== Leaf proteome of Cleopatra mandarin under combined drought, high irradiance and heat versus unstressed control [1-160 of 320] ==

Cleopatra mandarin (Citrus reshni) is a citrus rootstock that tolerates drought and salinity but is sensitive to high temperature. Plants were held at 40 °C for five days under raised light intensity (1000 µmol m⁻² s⁻¹ for eight hours a day). On the fifth day they were also given water stress by moving the roots into dry perlite for 24 hours. Mature leaves from these triple-stressed plants were compared with leaves of unstressed plants. Proteins were identified by homology against the sweet orange protein database.

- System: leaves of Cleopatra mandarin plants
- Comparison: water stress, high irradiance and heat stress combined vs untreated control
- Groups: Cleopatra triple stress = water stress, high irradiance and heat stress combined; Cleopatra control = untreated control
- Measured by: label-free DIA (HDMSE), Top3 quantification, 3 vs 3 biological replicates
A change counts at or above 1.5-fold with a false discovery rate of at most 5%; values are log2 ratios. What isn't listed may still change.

Of 1397 proteins tested, 150 were higher and 170 lower in “Cleopatra triple stress” than in “Cleopatra control”.

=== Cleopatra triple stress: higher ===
{"Gene or accession": "XP_006478285.1", "Protein": "22.0 kDa heat shock protein", "Log2 ratio": "+7.0", "Consistent replicates": "3/3", "q": "5e-06"}
{"Gene or accession": "XP_006488309.1", "Protein": "17.4 kda class i heat shock protein-like", "Log2 ratio": "+6.0", "Consistent replicates": "3/3", "q": "6e-05"}
{"Gene or accession": "XP_006469964.1", "Protein": "Small heat shock protein, chloroplastic", "Log2 ratio": "+5.6", "Consistent replicates": "3/3", "q": "6e-05"}
{"Gene or accession": "XP_006488270.1", "Protein": "17.4 kDa class I heat shock protein-like", "Log2 ratio": "+4.8", "Consistent replicates": "3/3", "q": 0.007}
{"Gene or accession": "XP_006486820.1", "Protein": "pathogenesis-related protein 1-like", "Log2 ratio": "+4.8", "Consistent replicates": "3/3", "q": 0.0001}
{"Gene or accession": "XP_006474456.1", "Protein": "17.3 kda class ii heat shock protein-like", "Log2 ratio": "+4.7", "Consistent replicates": "3/3", "q": "6e-05"}
{"Gene or accession": "XP_006488427.1", "Protein": "17.3 kDa class I heat shock protein-like", "Log2 ratio": "+4.6", "Consistent replicates": "3/3", "q": 0.002}
{"Gene or accession": "XP_024952535.1", "Protein": "Dna damage-repair/toleration protein drt102", "Log2 ratio": "+4.5", "Consistent replicates": "3/3", "q": 0.0002}
{"Gene or accession": "XP_006493186.1", "Protein": "Small heat shock protein, chloroplastic isoform x1", "Log2 ratio": "+4.4", "Consistent replicates": "3/3", "q": 0.0002}
{"Gene or accession": "XP_006473574.1", "Protein": "thioredoxin H1", "Log2 ratio": "+3.9", "Consistent replicates": "3/3", "q": 0.0006}
{"Gene or accession": "XP_006480586.1", "Protein": "L-ascorbate peroxidase 2, cytosolic", "Log2 ratio": "+3.8", "Consistent replicates": "3/3", "q": 0.004}
{"Gene or accession": "XP_006465333.1", "Protein": "26.5 kda heat shock protein, mitochondrial", "Log2 ratio": "+3.6", "Consistent replicates": "3/3", "q": 0.01}
{"Gene or accession": "XP_006486883.1", "Protein": "probable zinc metallopeptidase EGY3, chloroplastic", "Log2 ratio": "+3.5", "Consistent replicates": "3/3", "q": 0.002}
{"Gene or accession": "XP_006488422.1", "Protein": "17.3 kda class i heat shock protein-like", "Log2 ratio": "+3.4", "Consistent replicates": "3/3", "q": 0.004}
{"Gene or accession": "XP_006490631.1", "Protein": "Heat shock protein 83", "Log2 ratio": "+3.3", "Consistent replicates": "3/3", "q": 0.0001}
{"Gene or accession": "XP_006480920.1", "Protein": "class I heat shock protein-like", "Log2 ratio": "+3.1", "Consistent replicates": "3/3", "q": 0.003}
{"Gene or accession": "XP_006471733.1", "Protein": "40s ribosomal protein s24-1", "Log2 ratio": "+2.9", "Consistent replicates": "3/3", "q": 0.02}
{"Gene or accession": "XP_006469183.2", "Protein": "10 kDa chaperonin, mitochondrial", "Log2 ratio": "+2.8", "Consistent replicates": "3/3", "q": 0.02}
{"Gene or accession": "XP_006469891.1", "Protein": "Adp,atp carrier protein 3, mitochondrial", "Log2 ratio": "+2.8", "Consistent replicates": "3/3", "q": 0.0006}
{"Gene or accession": "XP_006473752.1", "Protein": "Dehydrin isoform x1", "Log2 ratio": "+2.7", "Consistent replicates": "3/3", "q": 0.004}
{"Gene or accession": "NP_001275812.1", "Protein": "ACC oxidase", "Log2 ratio": "+2.7", "Consistent replicates": "3/3", "q": 0.007}
{"Gene or accession": "XP_006491492.1", "Protein": "40s ribosomal protein s6", "Log2 ratio": "+2.6", "Consistent replicates": "3/3", "q": 0.02}
{"Gene or accession": "XP_006486450.1", "Protein": "18.1 kda class i heat shock protein-like", "Log2 ratio": "+2.6", "Consistent replicates": "3/3", "q": 0.005}
{"Gene or accession": "XP_006485662.1", "Protein": "60s ribosomal protein l13-1", "Log2 ratio": "+2.5", "Consistent replicates": "3/3", "q": 0.02}
{"Gene or accession": "XP_006464806.1", "Protein": "30s ribosomal protein s20, chloroplastic", "Log2 ratio": "+2.4", "Consistent replicates": "3/3", "q": 0.03}
{"Gene or accession": "XP_006477255.1", "Protein": "Hsp70-hsp90 organizing protein 3-like", "Log2 ratio": "+2.3", "Consistent replicates": "3/3", "q": 0.0005}
{"Gene or accession": "XP_006487793.1", "Protein": "pathogenesis-related protein PR-4A", "Log2 ratio": "+2.3", "Consistent replicates": "3/3", "q": 0.006}
{"Gene or accession": "XP_006484818.2", "Protein": "60s ribosomal protein l32-1", "Log2 ratio": "+2.3", "Consistent replicates": "3/3", "q": 0.05}
{"Gene or accession": "XP_006477653.1", "Protein": "Chaperone protein clpb1", "Log2 ratio": "+2.1", "Consistent replicates": "3/3", "q": 0.005}
{"Gene or accession": "XP_006481080.1", "Protein": "uncharacterized protein LOC102620461", "Log2 ratio": "+2.1", "Consistent replicates": "3/3", "q": 0.01}
{"Gene or accession": "XP_006476504.1", "Protein": "Heat shock protein 83-like", "Log2 ratio": "+2.1", "Consistent replicates": "3/3", "q": 0.02}
{"Gene or accession": "XP_006485192.1", "Protein": "ferredoxin, root R-B1-like", "Log2 ratio": "+2.1", "Consistent replicates": "3/3", "q": 0.01}
{"Gene or accession": "XP_006467463.1", "Protein": "calcyclin-binding protein isoform X1", "Log2 ratio": "+1.9", "Consistent replicates": "3/3", "q": 0.01}
{"Gene or accession": "XP_006481937.1", "Protein": "Protein dj-1 homolog d isoform x2", "Log2 ratio": "+1.9", "Consistent replicates": "3/3", "q": 0.002}
{"Gene or accession": "XP_006492024.1", "Protein": "ATP synthase subunit epsilon, mitochondrial", "Log2 ratio": "+1.9", "Consistent replicates": "3/3", "q": 0.01}
{"Gene or accession": "XP_006466259.1", "Protein": "40S ribosomal protein S6", "Log2 ratio": "+1.8", "Consistent replicates": "3/3", "q": 0.05}
{"Gene or accession": "XP_006487788.1", "Protein": "pathogenesis-related protein PR-4-like", "Log2 ratio": "+1.8", "Consistent replicates": "3/3", "q": 0.02}
{"Gene or accession": "XP_006480466.1", "Protein": "Calreticulin-3-like isoform x1", "Log2 ratio": "+1.8", "Consistent replicates": "3/3", "q": 0.01}
{"Gene or accession": "XP_006472508.1", "Protein": "protein CutA, chloroplastic isoform X1", "Log2 ratio": "+1.6", "Consistent replicates": "3/3", "q": 0.04}
{"Gene or accession": "XP_006494274.1", "Protein": "linoleate 13S-lipoxygenase 2-1, chloroplastic", "Log2 ratio": "+1.6", "Consistent replicates": "3/3", "q": 0.008}
{"Gene or accession": "XP_006477979.1", "Protein": "Probable glutathione s-transferase", "Log2 ratio": "+1.6", "Consistent replicates": "3/3", "q": 0.0009}
{"Gene or accession": "XP_006482634.1", "Protein": "Uncharacterized protein at5g39570", "Log2 ratio": "+1.6", "Consistent replicates": "3/3", "q": 0.01}
{"Gene or accession": "XP_006479908.1", "Protein": "Glutathione s-transferase f6", "Log2 ratio": "+1.6", "Consistent replicates": "3/3", "q": 0.002}
{"Gene or accession": "XP_006487844.1", "Protein": "Dnaj protein homolog anj1", "Log2 ratio": "+1.5", "Consistent replicates": "3/3", "q": 0.009}
{"Gene or accession": "XP_006477040.1", "Protein": "ATP synthase subunit delta', mitochondrial", "Log2 ratio": "+1.5", "Consistent replicates": "3/3", "q": 0.007}
{"Gene or accession": "XP_006490614.1", "Protein": "protein SGT1 homolog B", "Log2 ratio": "+1.5", "Consistent replicates": "3/3", "q": 0.02}
{"Gene or accession": "XP_006493553.1", "Protein": "thaumatin-like protein 1b", "Log2 ratio": "+1.5", "Consistent replicates": "3/3", "q": 0.03}
{"Gene or accession": "XP_006480546.1", "Protein": "Glutathione s-transferase l3-like", "Log2 ratio": "+1.5", "Consistent replicates": "3/3", "q": 0.008}
{"Gene or accession": "XP_006473576.1", "Protein": "Cysteine proteinase cot44 isoform x2", "Log2 ratio": "+1.4", "Consistent replicates": "3/3", "q": 0.01}
{"Gene or accession": "XP_006491499.2", "Protein": "Glucan endo-1,3-beta-glucosidase, basic isoform-like", "Log2 ratio": "+1.4", "Consistent replicates": "3/3", "q": 0.007}
{"Gene or accession": "XP_006488022.1", "Protein": "S-adenosylmethionine synthase 3", "Log2 ratio": "+1.4", "Consistent replicates": "3/3", "q": 0.03}
{"Gene or accession": "XP_006488268.1", "Protein": "histone H2B.3", "Log2 ratio": "+1.4", "Consistent replicates": "3/3", "q": 0.03}
{"Gene or accession": "NP_001307000.1", "Protein": "Polygalacturonase inhibitor precursor", "Log2 ratio": "+1.4", "Consistent replicates": "3/3", "q": 0.01}
{"Gene or accession": "XP_006478015.1", "Protein": "Probable glutathione s-transferase", "Log2 ratio": "+1.3", "Consistent replicates": "3/3", "q": 0.004}
{"Gene or accession": "XP_006482997.1", "Protein": "Annexin d4", "Log2 ratio": "+1.3", "Consistent replicates": "3/3", "q": 0.04}
{"Gene or accession": "XP_006474428.1", "Protein": "eukaryotic initiation factor 4A-11 isoform X2", "Log2 ratio": "+1.3", "Consistent replicates": "3/3", "q": 0.03}
{"Gene or accession": "XP_006483023.1", "Protein": "Gem-like protein 5", "Log2 ratio": "+1.3", "Consistent replicates": "3/3", "q": 0.03}
{"Gene or accession": "XP_024949378.1", "Protein": "protein DJ-1 homolog B-like", "Log2 ratio": "+1.3", "Consistent replicates": "3/3", "q": 0.01}
{"Gene or accession": "XP_006491337.1", "Protein": "Cytochrome b5", "Log2 ratio": "+1.3", "Consistent replicates": "3/3", "q": 0.006}

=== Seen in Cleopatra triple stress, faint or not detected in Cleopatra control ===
{"Id": "XP_006466922.1", "Protein": "histone H3.3", "Replicates detected": "3/3"}
{"Id": "XP_006492671.1", "Protein": "peroxidase 15-like", "Replicates detected": "3/3"}
{"Id": "XP_006474770.1", "Protein": "ubiquitin-conjugating enzyme E2-17 kDa isoform X2", "Replicates detected": "3/3"}
{"Id": "XP_015386988.1", "Protein": "uncharacterized protein LOC107177563", "Replicates detected": "3/3"}
{"Id": "XP_006480930.1", "Protein": "laccase-7-like", "Replicates detected": "3/3"}
{"Id": "XP_006484020.1", "Protein": "small heat shock protein, chloroplastic-like", "Replicates detected": "3/3"}
{"Id": "XP_006493301.1", "Protein": "actin-101", "Replicates detected": "3/3"}
{"Id": "XP_006470616.1", "Protein": "chaperonin-like RbcX protein 2, chloroplastic", "Replicates detected": "3/3"}
{"Id": "XP_006484293.1", "Protein": "ruBisCO large subunit-binding protein subunit beta, chloroplastic", "Replicates detected": "3/3"}
{"Id": "XP_006468218.2", "Protein": "polyphenol oxidase, chloroplastic-like", "Replicates detected": "3/3"}
{"Id": "XP_024957411.1", "Protein": "methylesterase 1-like", "Replicates detected": "3/3"}
{"Id": "XP_006490290.1", "Protein": "probable fructokinase-7", "Replicates detected": "3/3"}
{"Id": "XP_006466826.1", "Protein": "gamma carbonic anhydrase 1, mitochondrial", "Replicates detected": "3/3"}
{"Id": "XP_006476219.1", "Protein": "uncharacterized protein LOC102612267 isoform X2", "Replicates detected": "3/3"}
{"Id": "XP_006484187.1", "Protein": "14-3-3-like protein GF14 iota isoform X3", "Replicates detected": "3/3"}
{"Id": "XP_006494775.1", "Protein": "chaperone protein ClpB1-like", "Replicates detected": "3/3"}
{"Id": "XP_006489578.1", "Protein": "basic 7S globulin-like", "Replicates detected": "3/3"}
{"Id": "XP_006487823.1", "Protein": "14-3-3-like protein D", "Replicates detected": "3/3"}
{"Id": "XP_024950009.1", "Protein": "NADP-dependent alkenal double bond reductase P2-like", "Replicates detected": "3/3"}

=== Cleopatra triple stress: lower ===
{"Gene or accession": "psbE", "Protein": "Cytochrome b559 subunit alpha", "Log2 ratio": -3.7, "Consistent replicates": "3/3", "q": "6e-05"}
{"Gene or accession": "XP_006490094.2", "Protein": "21 kDa protein", "Log2 ratio": -3.5, "Consistent replicates": "3/3", "q": 0.01}
{"Gene or accession": "XP_006492904.1", "Protein": "Oxygen-dependent coproporphyrinogen-iii oxidase, chloroplastic isoform x2", "Log2 ratio": -3.5, "Consistent replicates": "3/3", "q": 0.0003}
{"Gene or accession": "XP_006466405.1", "Protein": "Probable xyloglucan endotransglucosylase/hydrolase protein 6", "Log2 ratio": -3.3, "Consistent replicates": "3/3", "q": 0.0009}
{"Gene or accession": "XP_006491364.1", "Protein": "granule-bound starch synthase 1, chloroplastic/amyloplastic", "Log2 ratio": -3.0, "Consistent replicates": "3/3", "q": 0.0006}
{"Gene or accession": "XP_024953233.1", "Protein": "uncharacterized protein LOC102611970 isoform X2", "Log2 ratio": -2.7, "Consistent replicates": "3/3", "q": 0.02}
{"Gene or accession": "XP_006473782.1", "Protein": "1,4-alpha-glucan-branching enzyme 1, chloroplastic/amyloplastic-like isoform X5", "Log2 ratio": -2.7, "Consistent replicates": "3/3", "q": 0.004}
{"Gene or accession": "P49043", "Protein": "Vacuolar-processing enzyme", "Log2 ratio": -2.5, "Consistent replicates": "3/3", "q": 0.0005}
{"Gene or accession": "XP_006483312.1", "Protein": "Uncharacterized protein loc102608149", "Log2 ratio": -2.5, "Consistent replicates": "3/3", "q": 0.04}
{"Gene or accession": "XP_006482850.1", "Protein": "Uncharacterized protein loc102610407", "Log2 ratio": -2.5, "Consistent replicates": "3/3", "q": 0.02}
{"Gene or accession": "XP_006488930.1", "Protein": "Tubulin alpha-1 chain", "Log2 ratio": -2.4, "Consistent replicates": "3/3", "q": 0.02}
{"Gene or accession": "XP_006494804.1", "Protein": "peroxidase A2-like", "Log2 ratio": -2.3, "Consistent replicates": "3/3", "q": 0.002}
{"Gene or accession": "XP_024950001.1", "Protein": "2-alkenal reductase (NADP(+)-dependent)-like", "Log2 ratio": -2.2, "Consistent replicates": "3/3", "q": 0.003}
{"Gene or accession": "XP_006482576.1", "Protein": "tubulin alpha-2 chain isoform X1", "Log2 ratio": -2.2, "Consistent replicates": "3/3", "q": 0.03}
{"Gene or accession": "XP_006466502.1", "Protein": "Subtilisin-like protease sbt1.7", "Log2 ratio": -2.2, "Consistent replicates": "3/3", "q": 0.04}
{"Gene or accession": "XP_006484538.1", "Protein": "Serine carboxypeptidase-like 35", "Log2 ratio": -2.1, "Consistent replicates": "3/3", "q": 0.02}
{"Gene or accession": "XP_006486126.1", "Protein": "Hydroxyacylglutathione hydrolase cytoplasmic", "Log2 ratio": -2.1, "Consistent replicates": "3/3", "q": 0.04}
{"Gene or accession": "XP_006483510.1", "Protein": "aspartyl protease family protein At5g10770-like", "Log2 ratio": -2.0, "Consistent replicates": "3/3", "q": 0.02}
{"Gene or accession": "XP_006495438.3", "Protein": "cysteine proteinase inhibitor 6-like, partial", "Log2 ratio": -2.0, "Consistent replicates": "3/3", "q": 0.006}
{"Gene or accession": "XP_006475035.1", "Protein": "Aspartic proteinase a1", "Log2 ratio": -2.0, "Consistent replicates": "3/3", "q": 0.001}
{"Gene or accession": "XP_006492439.1", "Protein": "Pectin acetylesterase 6-like", "Log2 ratio": -2.0, "Consistent replicates": "3/3", "q": 0.003}
{"Gene or accession": "XP_006494578.1", "Protein": "Caffeic acid 3-o-methyltransferase-like", "Log2 ratio": -2.0, "Consistent replicates": "3/3", "q": 0.004}
{"Gene or accession": "XP_006490393.1", "Protein": "tubulin beta-1 chain", "Log2 ratio": -2.0, "Consistent replicates": "3/3", "q": 0.02}
{"Gene or accession": "XP_006487431.1", "Protein": "Probable amidase at4g34880", "Log2 ratio": -2.0, "Consistent replicates": "3/3", "q": 0.004}
{"Gene or accession": "XP_006473573.1", "Protein": "Beta-galactosidase 5 isoform x2", "Log2 ratio": -2.0, "Consistent replicates": "3/3", "q": 0.004}
{"Gene or accession": "XP_006475009.1", "Protein": "glucan endo-1,3-beta-glucosidase 12", "Log2 ratio": -1.9, "Consistent replicates": "3/3", "q": 0.02}
{"Gene or accession": "XP_006485768.1", "Protein": "Protein aspartic protease in guard cell 1", "Log2 ratio": -1.9, "Consistent replicates": "3/3", "q": 0.003}
{"Gene or accession": "XP_006467672.1", "Protein": "Gdsl esterase/lipase at5g45910", "Log2 ratio": -1.9, "Consistent replicates": "3/3", "q": 0.03}
{"Gene or accession": "XP_024955156.1", "Protein": "protein HOTHEAD-like isoform X2", "Log2 ratio": -1.9, "Consistent replicates": "3/3", "q": 0.03}
{"Gene or accession": "XP_006487337.1", "Protein": "probable cysteine protease RD19B", "Log2 ratio": -1.9, "Consistent replicates": "3/3", "q": 0.002}
{"Gene or accession": "XP_006469137.1", "Protein": "probable O-methyltransferase 3", "Log2 ratio": -1.9, "Consistent replicates": "3/3", "q": 0.05}
{"Gene or accession": "XP_006473758.1", "Protein": "Atp-dependent zinc metalloprotease ftsh, chloroplastic", "Log2 ratio": -1.9, "Consistent replicates": "3/3", "q": 0.002}
{"Gene or accession": "XP_006480804.1", "Protein": "Actin", "Log2 ratio": -1.9, "Consistent replicates": "3/3", "q": 0.003}
{"Gene or accession": "XP_006466861.1", "Protein": "Peroxidase 72", "Log2 ratio": -1.8, "Consistent replicates": "3/3", "q": 0.006}
{"Gene or accession": "XP_006480359.1", "Protein": "40s ribosomal protein s3a", "Log2 ratio": -1.8, "Consistent replicates": "3/3", "q": 0.04}
{"Gene or accession": "XP_006482055.1", "Protein": "Tubulin beta-5 chain", "Log2 ratio": -1.8, "Consistent replicates": "3/3", "q": 0.02}
{"Gene or accession": "XP_015387348.1", "Protein": "Uncharacterized protein loc107177670", "Log2 ratio": -1.8, "Consistent replicates": "3/3", "q": 0.0003}
{"Gene or accession": "XP_006472543.1", "Protein": "28 kDa ribonucleoprotein, chloroplastic", "Log2 ratio": -1.8, "Consistent replicates": "2/2", "q": 0.04}
{"Gene or accession": "NP_001306992.1", "Protein": "Protein trichome birefringence-like 38 precursor", "Log2 ratio": -1.7, "Consistent replicates": "3/3", "q": 0.01}
{"Gene or accession": "XP_006474580.1", "Protein": "Sucrose synthase", "Log2 ratio": -1.7, "Consistent replicates": "3/3", "q": 0.01}
{"Gene or accession": "XP_006470436.1", "Protein": "L-ascorbate oxidase-like", "Log2 ratio": -1.7, "Consistent replicates": "3/3", "q": 0.01}
{"Gene or accession": "XP_006485587.1", "Protein": "Serine carboxypeptidase-like", "Log2 ratio": -1.7, "Consistent replicates": "3/3", "q": 0.003}
{"Gene or accession": "XP_006480336.1", "Protein": "Pectin acetylesterase 10-like", "Log2 ratio": -1.7, "Consistent replicates": "3/3", "q": 0.02}
{"Gene or accession": "XP_006474559.1", "Protein": "Pectinesterase", "Log2 ratio": -1.6, "Consistent replicates": "3/3", "q": 0.01}
{"Gene or accession": "XP_006489296.1", "Protein": "Basic 7s globulin-like", "Log2 ratio": -1.6, "Consistent replicates": "3/3", "q": 0.007}
{"Gene or accession": "XP_024957436.1", "Protein": "glucose-1-phosphate adenylyltransferase large subunit 1-like isoform X2", "Log2 ratio": -1.6, "Consistent replicates": "2/2", "q": 0.01}
{"Gene or accession": "XP_006476776.1", "Protein": "1-deoxy-D-xylulose 5-phosphate reductoisomerase, chloroplastic", "Log2 ratio": -1.6, "Consistent replicates": "3/3", "q": 0.006}
{"Gene or accession": "XP_006492082.1", "Protein": "Uncharacterized protein loc102621535", "Log2 ratio": -1.6, "Consistent replicates": "3/3", "q": 0.004}
{"Gene or accession": "XP_006491285.1", "Protein": "Aspartyl protease family protein 2", "Log2 ratio": -1.6, "Consistent replicates": "3/3", "q": 0.03}
{"Gene or accession": "XP_006481986.1", "Protein": "Magnesium-protoporphyrin ix monomethyl ester oxidative cyclase, chloroplastic", "Log2 ratio": -1.6, "Consistent replicates": "3/3", "q": 0.006}
{"Gene or accession": "XP_006471636.1", "Protein": "Pectin acetylesterase 8", "Log2 ratio": -1.5, "Consistent replicates": "3/3", "q": 0.03}
{"Gene or accession": "XP_006481614.1", "Protein": "33 kda ribonucleoprotein, chloroplastic", "Log2 ratio": -1.5, "Consistent replicates": "3/3", "q": 0.005}
{"Gene or accession": "XP_006489328.1", "Protein": "Glucose-1-phosphate adenylyltransferase large subunit 3, chloroplastic/amyloplastic", "Log2 ratio": -1.5, "Consistent replicates": "3/3", "q": 0.007}
{"Gene or accession": "XP_006476962.1", "Protein": "Gdsl esterase/lipase at3g48460", "Log2 ratio": -1.5, "Consistent replicates": "3/3", "q": 0.02}
{"Gene or accession": "XP_006468980.1", "Protein": "Atp-dependent zinc metalloprotease ftsh 2, chloroplastic isoform x1", "Log2 ratio": -1.5, "Consistent replicates": "3/3", "q": 0.002}
{"Gene or accession": "XP_006479048.1", "Protein": "Apyrase 2", "Log2 ratio": -1.4, "Consistent replicates": "3/3", "q": 0.002}
{"Gene or accession": "XP_006484802.1", "Protein": "Probable glucan endo-1,3-beta-glucosidase a6", "Log2 ratio": -1.4, "Consistent replicates": "3/3", "q": 0.03}
{"Gene or accession": "XP_006464208.1", "Protein": "Glucan 1,3-beta-glucosidase a-like", "Log2 ratio": -1.4, "Consistent replicates": "3/3", "q": 0.007}
{"Gene or accession": "XP_006474400.1", "Protein": "bifunctional purple acid phosphatase 26", "Log2 ratio": -1.4, "Consistent replicates": "3/3", "q": 0.03}

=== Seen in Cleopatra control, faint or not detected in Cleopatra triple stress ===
{"Id": "XP_006487137.1", "Description": "glycine-rich RNA-binding protein-like", "Replicates detected": "3/3"}
{"Id": "XP_024953268.1", "Description": "eukaryotic initiation factor 4A-2 isoform X1", "Replicates detected": "3/3"}
{"Id": "XP_006466815.1", "Description": "putative glucose-6-phosphate 1-epimerase", "Replicates detected": "3/3"}
{"Id": "XP_024955499.1", "Description": "ubiquitin-conjugating enzyme E2 28 isoform X3", "Replicates detected": "3/3"}
{"Id": "XP_006469590.1", "Description": "GDSL esterase/lipase At2g04570-like", "Replicates detected": "3/3"}
{"Id": "XP_006469548.1", "Description": "uncharacterized protein LOC102620682", "Replicates detected": "3/3"}
{"Id": "XP_006470332.1", "Description": "peroxidase P7-like", "Replicates detected": "3/3"}
{"Id": "XP_024952206.1", "Description": "tetraketide alpha-pyrone reductase 1-like isoform X3", "Replicates detected": "3/3"}
{"Id": "XP_024953920.1", "Description": "anthranilate N-methyltransferase-like", "Replicates detected": "3/3"}
{"Id": "XP_006468946.1", "Description": "probable xyloglucan endotransglucosylase/hydrolase protein 5", "Replicates detected": "3/3"}
{"Id": "XP_006488483.1", "Description": "uncharacterized protein LOC102611033", "Replicates detected": "3/3"}
{"Id": "XP_015385701.1", "Description": "alpha-galactosidase-like isoform X2", "Replicates detected": "3/3"}
{"Id": "XP_024952735.1", "Description": "probable aldo-keto reductase 1 isoform X2", "Replicates detected": "3/3"}
{"Id": "XP_024954285.1", "Description": "caffeic acid 3-O-methyltransferase 1-like", "Replicates detected": "3/3"}
{"Id": "XP_006487422.1", "Description": "peptidyl-prolyl cis-trans isomerase 1", "Replicates detected": "3/3"}
{"Id": "XP_006490701.1", "Description": "non-functional NADPH-dependent codeinone reductase 2-like", "Replicates detected": "3/3"}
{"Id": "XP_006486063.1", "Description": "ras-related protein RABE1a-like", "Replicates detected": "3/3"}
{"Id": "XP_006489466.1", "Description": "perakine reductase", "Replicates detected": "3/3"}
{"Id": "XP_006474154.1", "Description": "probable xyloglucan endotransglucosylase/hydrolase protein 23", "Replicates detected": "3/3"}
{"Id": "XP_006468676.1", "Description": "alpha-galactosidase 1-like", "Replicates detected": "3/3"}
{"Id": "XP_006466549.1", "Description": "ADP-ribosylation factor 1", "Replicates detected": "3/3"}
{"Id": "XP_006465713.1", "Description": "mitochondrial-processing peptidase subunit alpha", "Replicates detected": "3/3"}
{"Id": "XP_006485968.1", "Description": "glutathione S-transferase L3", "Replicates detected": "3/3"}

Small heat shock proteins of classes I and II, including chloroplastic and mitochondrial forms, dominate the increases, alongside HSP83, ClpB1, a HSP70–HSP90 organizing protein, a dehydrin and cytosolic ascorbate peroxidase, as expected from heat plus drought. Among the decreases are starch synthesis enzymes (granule-bound starch synthase 1 and a glucan-branching enzyme), tubulins, several cell-wall remodelling enzymes and two steps of tetrapyrrole synthesis (coproporphyrinogen III oxidase and porphobilinogen deaminase).